FIP1L1, Pre-mRNA 3'-end-processing factor FIP1 in Equus caballus

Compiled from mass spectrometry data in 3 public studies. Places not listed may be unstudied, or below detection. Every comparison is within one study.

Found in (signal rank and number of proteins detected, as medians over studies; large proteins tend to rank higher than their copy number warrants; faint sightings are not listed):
• superficial digital flexor tendon | no. 1800 of 4600 (1 study)
• myofibroblasts | no. 1600 of 3200 (1 study)
• articular cartilage | no. 1800 of 3000 (1 study)
• common digital extensor tendon | no. 2100 of 3800 (1 study)
• deep digital flexor tendon | no. 2500 of 3900 (1 study)